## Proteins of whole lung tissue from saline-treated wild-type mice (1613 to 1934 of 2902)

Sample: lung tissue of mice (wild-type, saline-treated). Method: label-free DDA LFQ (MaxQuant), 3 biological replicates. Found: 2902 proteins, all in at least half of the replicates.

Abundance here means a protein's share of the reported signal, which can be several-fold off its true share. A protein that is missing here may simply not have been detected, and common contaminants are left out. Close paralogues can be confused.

| symbol | description | share (ppm) |
| --- | --- | --- |
| Csnk1d/Csnk1e | Casein kinase I isoform delta | 31 |
| Mbnl1 | Muscleblind-like protein 1 | 31 |
| Entpd2 | Ectonucleoside triphosphate diphosphohydrolase 2 | 31 |
| Tmem201 | Transmembrane protein 201 | 31 |
| Trappc3 | Trafficking protein particle complex subunit 3 | 31 |
| Ptpa | Serine/threonine-protein phosphatase 2A activator | 31 |
| Slc29a1 | Equilibrative nucleoside transporter 1 | 31 |
| Itch | E3 ubiquitin-protein ligase Itchy | 31 |
| Npc2 | NPC intracellular cholesterol transporter 2 | 31 |
| Pag1 | Phosphoprotein associated with glycosphingolipid-enriched microdomains 1 | 31 |
| Vps4b | Vacuolar protein sorting-associated protein 4B | 31 |
| Aldh4a1 | Delta-1-pyrroline-5-carboxylate dehydrogenase, mitochondrial | 31 |
| Crk | Adapter molecule crk | 31 |
| Lrrc57 | Leucine-rich repeat-containing protein 57 | 30 |
| Tmem167a | Protein kish-A | 30 |
| Tmem65 | Transmembrane protein 65 | 30 |
| Erbin | Erbin | 30 |
| Ero1a | ERO1-like protein alpha | 30 |
| Soat1 | Sterol O-acyltransferase 1 | 30 |
| Acbd3 | Golgi resident protein GCP60 | 30 |
| Lrpprc | Leucine-rich PPR motif-containing protein, mitochondrial | 30 |
| Tbl2 | Transducin beta-like protein 2 | 30 |
| Farsb | Phenylalanine--tRNA ligase beta subunit | 30 |
| Rmdn3 | Regulator of microtubule dynamics protein 3 | 30 |
| Aldh7a1 | Alpha-aminoadipic semialdehyde dehydrogenase | 30 |
| Txndc17 | Thioredoxin domain-containing protein 17 | 30 |
| Snrpa1 | U2 small nuclear ribonucleoprotein A' | 30 |
| Myh1 | Myosin-1 | 30 |
| Cab39 | Calcium-binding protein 39 | 30 |
| Hck | Tyrosine-protein kinase HCK | 30 |
| Mgll | Monoglyceride lipase | 30 |
| Dock2 | Dedicator of cytokinesis protein 2 | 30 |
| Eps15l1 | Epidermal growth factor receptor substrate 15-like 1 | 30 |
| Ecm1 | Extracellular matrix protein 1 | 30 |
| Mpz | Myelin protein P0 | 30 |
| Tnnc1 | Troponin C, slow skeletal and cardiac muscles | 30 |
| Abhd14b | Putative protein-lysine deacylase ABHD14B | 30 |
| Plxdc2 | Plexin domain-containing protein 2 | 30 |
| Ahcyl2 | Putative adenosylhomocysteinase 3 | 30 |
| Ubr4 | E3 ubiquitin-protein ligase UBR4 | 29 |
| Tinag | Tubulointerstitial nephritis antigen-like | 29 |
| Alg2 | Alpha-1,3/1,6-mannosyltransferase ALG2 | 29 |
| Sts | Steryl-sulfatase | 29 |
| Cmas | N-acylneuraminate cytidylyltransferase | 29 |
| Synpo | Synaptopodin | 29 |
| Psmb5 | Proteasome subunit beta type-5 | 29 |
| Nme3 | Nucleoside diphosphate kinase 3 | 29 |
| Osbpl8 | Oxysterol-binding protein-related protein 8 | 29 |
| Art4 | Ecto-ADP-ribosyltransferase 4 | 29 |
| Ipo7 | Importin-7 | 29 |
| Prkca | Protein kinase C alpha type | 29 |
| Dnajb6 | DnaJ homolog subfamily B member 6 | 29 |
| Ago2 | Protein argonaute-2 | 29 |
| Tmx4 | Thioredoxin-related transmembrane protein 4 | 29 |
| Hs2st1 | Heparan sulfate 2-O-sulfotransferase 1 | 29 |
| Lamtor3 | Ragulator complex protein LAMTOR3 | 29 |
| Tmed5 | Transmembrane emp24 domain-containing protein 5 | 29 |
| Pfkl | ATP-dependent 6-phosphofructokinase, liver type | 29 |
| Atxn10 | Ataxin-10 | 29 |
| Apoo | MICOS complex subunit Mic26 | 29 |
| Acad10 | Acyl-CoA dehydrogenase family member 10 | 28 |
| Mtx2 | Metaxin-2 | 28 |
| Shmt2 | Serine hydroxymethyltransferase, mitochondrial | 28 |
| Atp6v1d | V-type proton ATPase subunit D | 28 |
| Prkacb | cAMP-dependent protein kinase catalytic subunit beta | 28 |
| Stx8 | Syntaxin-8 | 28 |
| Eml2 | Echinoderm microtubule-associated protein-like 2 | 28 |
| Mtnd5 | NADH-ubiquinone oxidoreductase chain 5 | 28 |
| Nras | GTPase NRas | 28 |
| Gosr2 | Golgi SNAP receptor complex member 2 | 28 |
| Cstb | Cystatin-B | 28 |
| Ptk2 | Focal adhesion kinase 1 | 28 |
| Tmco1 | Calcium load-activated calcium channel | 28 |
| Ablim3 | Actin-binding LIM protein 3 | 28 |
| Rras2 | Ras-related protein R-Ras2 | 28 |
| Chchd2 | Coiled-coil-helix-coiled-coil-helix domain-containing protein 2 | 28 |
| S100a4 | Protein S100-A4 | 28 |
| Psmd14 | 26S proteasome non-ATPase regulatory subunit 14 | 28 |
| Iqgap2 | Ras GTPase-activating-like protein IQGAP2 | 28 |
| Ilvbl | 2-hydroxyacyl-CoA lyase 2 | 28 |
| Gtf2i | General transcription factor II-I | 28 |
| Cdc42bpg | Serine/threonine-protein kinase MRCK gamma | 28 |
| Crb3 | Protein crumbs homolog 3 | 28 |
| Agfg1 | Arf-GAP domain and FG repeat-containing protein 1 | 28 |
| Psmb6 | Proteasome subunit beta type-6 | 28 |
| Ptprm | Receptor-type tyrosine-protein phosphatase mu | 28 |
| Srsf10 | Serine/arginine-rich splicing factor 10 | 28 |
| Pygl | Glycogen phosphorylase, liver form | 28 |
| Grn | Progranulin | 27 |
| Sptlc2 | Serine palmitoyltransferase 2 | 27 |
| Hgs | Hepatocyte growth factor-regulated tyrosine kinase substrate | 27 |
| Itpr3 | Inositol 1,4,5-trisphosphate-gated calcium channel ITPR3 | 27 |
| F2 | Prothrombin | 27 |
| Pltp | Phospholipid transfer protein | 27 |
| Rad23b | UV excision repair protein RAD23 homolog B | 27 |
| Lap3 | Cytosol aminopeptidase | 27 |
| C5 | Complement C5 | 27 |
| Rsl1d1 | Ribosomal L1 domain-containing protein 1 | 27 |
| Ssbp1 | Single-stranded DNA-binding protein, mitochondrial | 27 |
| Golgb1 | Golgin B1 | 27 |
| Kng1 | Kininogen-1 | 27 |
| Bpnt1 | 3'(2'),5'-bisphosphate nucleotidase 1 | 27 |
| Snx9 | Sorting nexin-9 | 27 |
| Cpm | Carboxypeptidase M | 27 |
| Kpna6/Kpna1 | Importin subunit alpha-7 | 27 |
| Dnajc9 | DnaJ homolog subfamily C member 9 | 27 |
| Atp13a1 | Endoplasmic reticulum transmembrane helix translocase | 27 |
| Impa1 | Inositol monophosphatase 1 | 27 |
| U2af2 | Splicing factor U2AF 65 kDa subunit | 27 |
| Osbp | Oxysterol-binding protein 1 | 27 |
| Gsk3b | Glycogen synthase kinase-3 beta | 27 |
| Ap1m2 | AP-1 complex subunit mu-2 | 27 |
| Ndufb8 | NADH dehydrogenase [ubiquinone] 1 beta subcomplex subunit 8, mitochondrial | 27 |
| Lpcat3 | Lysophospholipid acyltransferase 5 | 26 |
| Pyhin1/Ifi214 | Pyrin and HIN domain-containing protein 1 | 26 |
| Arhgdib | Rho GDP-dissociation inhibitor 2 | 26 |
| Itga5 | Integrin alpha-5 | 26 |
| Sec23a | Protein transport protein Sec23A | 26 |
| Pdlim5 | PDZ and LIM domain protein 5 | 26 |
| Ociad1 | OCIA domain-containing protein 1 | 26 |
| Ppp1r7 | Protein phosphatase 1 regulatory subunit 7 | 26 |
| Srp54 | Signal recognition particle subunit SRP54 | 26 |
| Ndufb3 | NADH dehydrogenase [ubiquinone] 1 beta subcomplex subunit 3 | 26 |
| Nccrp1 | F-box only protein 50 | 26 |
| Sfn | 14-3-3 protein sigma | 26 |
| Csnk1a1 | Casein kinase I isoform alpha | 26 |
| Bmpr2 | Bone morphogenetic protein receptor type-2 | 26 |
| Emb | Embigin | 26 |
| Prkd2 | Serine/threonine-protein kinase D2 | 26 |
| Emc2 | ER membrane protein complex subunit 2 | 26 |
| Elovl5 | Very long chain fatty acid elongase 5 | 26 |
| Prkag1 | 5'-AMP-activated protein kinase subunit gamma-1 | 26 |
| Pdxk | Pyridoxal kinase | 26 |
| Atp5pf | ATP synthase peripheral stalk subunit F6, mitochondrial | 26 |
| Scamp2 | Secretory carrier-associated membrane protein 2 | 26 |
| Ewsr1 | RNA-binding protein EWS | 26 |
| Eif3d | Eukaryotic translation initiation factor 3 subunit D | 26 |
| Mri1 | Methylthioribose-1-phosphate isomerase | 26 |
| Srl | Sarcalumenin | 25 |
| Wdr64 | WD repeat-containing protein 64 | 25 |
| Gmfb | Glia maturation factor beta | 25 |
| Hnrnph2 | Heterogeneous nuclear ribonucleoprotein H2 | 25 |
| Cyrib | CYFIP-related Rac1 interactor B | 25 |
| Pdgfrb | Platelet-derived growth factor receptor beta | 25 |
| Coa3 | Cytochrome c oxidase assembly factor 3 homolog, mitochondrial | 25 |
| S1pr1 | Sphingosine 1-phosphate receptor 1 | 25 |
| Smarce1 | SWI/SNF-related matrix-associated actin-dependent regulator of chromatin subfamily E member 1 | 25 |
| Wdr5 | WD repeat-containing protein 5 | 25 |
| Sptlc1 | Serine palmitoyltransferase 1 | 25 |
| Alox5ap | Arachidonate 5-lipoxygenase-activating protein | 25 |
| Cops4 | COP9 signalosome complex subunit 4 | 25 |
| Tek | Angiopoietin-1 receptor | 25 |
| Snrpf | Small nuclear ribonucleoprotein F | 25 |
| Sp100 | Nuclear autoantigen Sp-100 | 25 |
| Plgrkt | Plasminogen receptor (KT) | 25 |
| Pml | Protein PML | 25 |
| Ckmt1 | Creatine kinase U-type, mitochondrial | 25 |
| Adam17 | Disintegrin and metalloproteinase domain-containing protein 17 | 25 |
| Prkar1a | cAMP-dependent protein kinase type I-alpha regulatory subunit | 25 |
| Nmt1 | Glycylpeptide N-tetradecanoyltransferase 1 | 25 |
| Palld | Palladin | 25 |
| Specc1l | Cytospin-A | 25 |
| Hnrnph3 | Heterogeneous nuclear ribonucleoprotein H3 | 25 |
| Eif6 | Eukaryotic translation initiation factor 6 | 24 |
| Yme1l1 | ATP-dependent zinc metalloprotease YME1L1 | 24 |
| Reck | Reversion-inducing cysteine-rich protein with Kazal motifs | 24 |
| Vta1 | Vacuolar protein sorting-associated protein VTA1 homolog | 24 |
| Anxa9 | Annexin A9 | 24 |
| Arhgef12 | Rho guanine nucleotide exchange factor 12 | 24 |
| Tubb6 | Tubulin beta-6 chain | 24 |
| Vasp | Vasodilator-stimulated phosphoprotein | 24 |
| Pdxdc1 | Pyridoxal-dependent decarboxylase domain-containing protein 1 | 24 |
| Dpp3 | Dipeptidyl peptidase 3 | 24 |
| Stx5 | Syntaxin-5 | 24 |
| Mndal | Myeloid cell nuclear differentiation antigen-like protein | 24 |
| Abracl | Costars family protein ABRACL | 24 |
| Ctcf | Transcriptional repressor CTCF | 24 |
| Zc3h11a | Zinc finger CCCH domain-containing protein 11A | 24 |
| Ermp1 | Endoplasmic reticulum metallopeptidase 1 | 24 |
| Pfkp | ATP-dependent 6-phosphofructokinase, platelet type | 24 |
| Vamp7 | Vesicle-associated membrane protein 7 | 24 |
| Csnk2a2 | Casein kinase II subunit alpha' | 24 |
| Prkci | Protein kinase C iota type | 24 |
| Adpgk | ADP-dependent glucokinase | 24 |
| Trim25 | E3 ubiquitin/ISG15 ligase TRIM25 | 24 |
| Golim4 | Golgi integral membrane protein 4 | 23 |
| Duox1 |  | 23 |
| Dnm3 | Dynamin-3 | 23 |
| Hspa4l | Heat shock 70 kDa protein 4L | 23 |
| Fkbp10 | Peptidyl-prolyl cis-trans isomerase FKBP10 | 23 |
| Edc4 | Enhancer of mRNA-decapping protein 4 | 23 |
| Napg | Gamma-soluble NSF attachment protein | 23 |
| Mia3 | Transport and Golgi organization protein 1 homolog | 23 |
| Serpina1b | Alpha-1-antitrypsin 1-2 | 23 |
| Adsl | Adenylosuccinate lyase | 23 |
| Eif5b | Eukaryotic translation initiation factor 5B | 23 |
| Ptbp3 | Polypyrimidine tract-binding protein 3 | 23 |
| Gls | Glutaminase kidney isoform, mitochondrial | 23 |
| Cpa4 | Carboxypeptidase A4 | 23 |
| Mesd | LRP chaperone MESD | 23 |
| Ppp1r9b | Neurabin-2 | 23 |
| Vps45 | Vacuolar protein sorting-associated protein 45 | 23 |
| Bax | Apoptosis regulator BAX | 23 |
| Tmcc3 | Transmembrane and coiled-coil domain protein 3 | 23 |
| Tnnc2 | Troponin C, skeletal muscle | 23 |
| Clptm1 | Putative lipid scramblase CLPTM1 | 23 |
| Ndufs8 | NADH dehydrogenase [ubiquinone] iron-sulfur protein 8, mitochondrial | 23 |
| Naxe | NAD(P)H-hydrate epimerase | 23 |
| Agps | Alkyldihydroxyacetonephosphate synthase, peroxisomal | 23 |
| Ndufb1 | NADH dehydrogenase [ubiquinone] 1 beta subcomplex subunit 1 | 23 |
| Bcat2 | Branched-chain-amino-acid aminotransferase, mitochondrial | 23 |
| Cgnl1 | Cingulin-like protein 1 | 23 |
| Glo1 | Lactoylglutathione lyase | 23 |
| Cyria | CYFIP-related Rac1 interactor A | 23 |
| Bcl2l13 | Bcl-2-like protein 13 | 23 |
| Tax1bp3 | Tax1-binding protein 3 | 23 |
| Gk | Glycerol kinase | 23 |
| Hint2 | Adenosine 5'-monophosphoramidase HINT2 | 22 |
| Emc7 | Endoplasmic reticulum membrane protein complex subunit 7 | 22 |
| Twf2 | Twinfilin-2 | 22 |
| Ccdc90b | Coiled-coil domain-containing protein 90B, mitochondrial | 22 |
| Snrpd2 | Small nuclear ribonucleoprotein Sm D2 | 22 |
| Btf3 | Transcription factor BTF3 | 22 |
| Slc6a14 | Sodium- and chloride-dependent neutral and basic amino acid transporter B(0+) | 22 |
| Txnrd1 | Thioredoxin reductase 1, cytoplasmic | 22 |
| Apeh | Acylamino-acid-releasing enzyme | 22 |
| Rcn1 | Reticulocalbin-1 | 22 |
| Cops6 | COP9 signalosome complex subunit 6 | 22 |
| Sec13 | Protein SEC13 homolog | 22 |
| Strap | Serine-threonine kinase receptor-associated protein | 22 |
| Synj2bp | Synaptojanin-2-binding protein | 22 |
| Atg3 | Ubiquitin-like-conjugating enzyme ATG3 | 22 |
| Casq2 | Calsequestrin-2 | 22 |
| Nudt21 | Cleavage and polyadenylation specificity factor subunit 5 | 22 |
| Aimp1 | Aminoacyl tRNA synthase complex-interacting multifunctional protein 1 | 22 |
| Blvra | Biliverdin reductase A | 22 |
| Tomm40 | Mitochondrial import receptor subunit TOM40 homolog | 22 |
| Bst1 | ADP-ribosyl cyclase/cyclic ADP-ribose hydrolase 2 | 22 |
| Sap18 | Histone deacetylase complex subunit SAP18 | 22 |
| Bcas2 | Pre-mRNA-splicing factor SPF27 | 22 |
| Ecscr | Endothelial cell-specific chemotaxis regulator | 22 |
| Aldh1a7 | Aldehyde dehydrogenase, cytosolic 1 | 22 |
| Mmrn2 | Multimerin-2 | 22 |
| Rdh14 | Retinol dehydrogenase 14 | 22 |
| Snx18 | Sorting nexin-18 | 22 |
| Mpp1 | 55 kDa erythrocyte membrane protein | 22 |
| G6pdx | Glucose-6-phosphate 1-dehydrogenase X | 22 |
| Kit | Mast/stem cell growth factor receptor Kit | 22 |
| Gorasp2 | Golgi reassembly-stacking protein 2 | 21 |
| Gpc4 | Glypican-4 | 21 |
| Fam98b | Protein FAM98B | 21 |
| Myo1e | Unconventional myosin-Ie | 21 |
| Sorcs2 | VPS10 domain-containing receptor SorCS2 | 21 |
| C4b | Complement C4-B | 21 |
| Abcd1 | ATP-binding cassette sub-family D member 1 | 21 |
| Tom1l2 | TOM1-like protein 2 | 21 |
| Sypl1 | Synaptophysin-like protein 1 | 21 |
| Magt1 | Dolichyl-diphosphooligosaccharide--protein glycosyltransferase subunit MAGT1 | 21 |
| Map7d1 | MAP7 domain-containing protein 1 | 21 |
| Dbi | Acyl-CoA-binding protein | 21 |
| Ilf3 | Interleukin enhancer-binding factor 3 | 21 |
| Smarca4 | SWI/SNF-related matrix-associated actin-dependent regulator of chromatin subfamily A member 4 | 21 |
| Gfpt1 | Glutamine--fructose-6-phosphate aminotransferase [isomerizing] 1 | 21 |
| Pgs1 | CDP-diacylglycerol--glycerol-3-phosphate 3-phosphatidyltransferase, mitochondrial | 21 |
| Hspa2 | Heat shock-related 70 kDa protein 2 | 21 |
| Chmp6 | Charged multivesicular body protein 6 | 21 |
| Paqr4 | Progestin and adipoQ receptor family member 4 | 21 |
| Cox15 | Heme A synthase COX15 | 21 |
| Me1 | NADP-dependent malic enzyme | 21 |
| Tor1b | Torsin-1B | 21 |
| P2rx4 | P2X purinoceptor 4 | 21 |
| Swap70 | Switch-associated protein 70 | 21 |
| Nfib | Nuclear factor 1 B-type | 21 |
| Lrrfip2 | Leucine-rich repeat flightless-interacting protein 2 | 21 |
| Slk | STE20-like serine/threonine-protein kinase | 21 |
| Golga5 | Golgin subfamily A member 5 | 21 |
| H2-Eb1 | H-2 class II histocompatibility antigen, E-S beta chain | 21 |
| Plrg1 | Pleiotropic regulator 1 | 21 |
| Hars1 | Histidine--tRNA ligase, cytoplasmic | 21 |
| Csde1 | Cold shock domain-containing protein E1 | 21 |
| Hmgb3 | High mobility group protein B3 | 21 |
| Cd14 | Monocyte differentiation antigen CD14 | 21 |
| Ndufb6 | NADH dehydrogenase [ubiquinone] 1 beta subcomplex subunit 6 | 21 |
| Dynlt1 | Dynein light chain Tctex-type 1 | 21 |
| Mtfr1l | Mitochondrial fission regulator 1-like | 20 |
| Atp6v1g1 | V-type proton ATPase subunit G 1 | 20 |
| Gngt2 | Guanine nucleotide-binding protein G(I)/G(S)/G(O) subunit gamma-T2 | 20 |
| Eif3m | Eukaryotic translation initiation factor 3 subunit M | 20 |
| Diaph2 | Protein diaphanous homolog 2 | 20 |
| Mtatp6 | ATP synthase F(0) complex subunit a | 20 |
| Ube2m | NEDD8-conjugating enzyme Ubc12 | 20 |
| Usp14 | Ubiquitin carboxyl-terminal hydrolase 14 | 20 |
| Rab9a | Ras-related protein Rab-9A | 20 |
| Dhcr7 | 7-dehydrocholesterol reductase | 20 |
| Cops5 | COP9 signalosome complex subunit 5 | 20 |
| Arl15 | ADP-ribosylation factor-like protein 15 | 20 |
| Stk4 | Serine/threonine-protein kinase 4 | 20 |
| Jak1 | Tyrosine-protein kinase JAK1 | 20 |
| Prkaa1 | 5'-AMP-activated protein kinase catalytic subunit alpha-1 | 20 |
| Ptp4a2/Ptp4a1 | Protein tyrosine phosphatase type IVA 2 | 20 |
| Gltp | Glycolipid transfer protein | 20 |
| Ppa2 | Inorganic pyrophosphatase 2, mitochondrial | 20 |
| Tram1 | Translocating chain-associated membrane protein 1 | 20 |
| Ndufab1 | Acyl carrier protein, mitochondrial | 20 |
| Kif13b | Kinesin-like protein | 20 |
| Gps1 | COP9 signalosome complex subunit 1 | 20 |
| Col3a1 | Collagen alpha-1(III) chain | 20 |
| Camk2g | Calcium/calmodulin-dependent protein kinase type II subunit gamma | 20 |
| Nrm | Nurim | 20 |
| Mrpl12 | Large ribosomal subunit protein bL12m | 20 |
| Cotl1 | Coactosin-like protein | 20 |
| Sfxn2 | Sideroflexin-2 | 20 |
| Faah | Fatty-acid amide hydrolase 1 | 20 |
| Blvrb | Flavin reductase (NADPH) | 20 |
| Mgl2 | Macrophage galactose N-acetyl-galactosamine specific lectin 2 | 20 |
| Got1 | Aspartate aminotransferase, cytoplasmic | 20 |
| Pi4k2a | Phosphatidylinositol 4-kinase type 2-alpha | 20 |
| Ddah1 | N(G),N(G)-dimethylarginine dimethylaminohydrolase 1 | 20 |
| Mycbp | c-Myc-binding protein | 20 |
| Hsd17b8 | (3R)-3-hydroxyacyl-CoA dehydrogenase | 19 |
| Itm2b | Integral membrane protein 2B | 19 |
| Lemd2 | LEM domain-containing protein 2 | 19 |